Pseudomonas aeruginosa ccpA, Cytochrome c551 peroxidase

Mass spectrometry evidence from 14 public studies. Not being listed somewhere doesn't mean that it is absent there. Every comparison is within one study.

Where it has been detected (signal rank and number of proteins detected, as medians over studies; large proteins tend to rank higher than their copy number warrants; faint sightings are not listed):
* cultured cells  rank 1000 of 2800 (11 studies, middle half 290 to 1300)
* cultured cells (Pseudomonas aeruginosa with Pseudomonas phage WCHPA-P1)  rank 1600 of 3400 (1 study)
* cultured cells (Pseudomonas aeruginosa with Pseudomonas phage phiKZ)  rank 1600 of 3300 (1 study)
* intracellular in epithelial cells (Pseudomonas aeruginosa with Homo sapiens)  rank 2600 of 4200 (1 study)

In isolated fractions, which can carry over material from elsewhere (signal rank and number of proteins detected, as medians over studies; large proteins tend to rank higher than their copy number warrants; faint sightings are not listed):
* cultured cells, cell surface  rank 240 of 930 (1 study)
* cultured cells, membranes  rank 580 of 3600 (1 study)

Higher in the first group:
* Pseudomonas aeruginosa PAO1 cells | 10 µM D3 vs DMSO | 1.7× (n=4)

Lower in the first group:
* Pseudomonas aeruginosa clinical isolate LESB58 grown in cation-adjusted Mueller-Hinton broth | piperacillin (4 h) vs untreated 4 h control | 3× (n=4)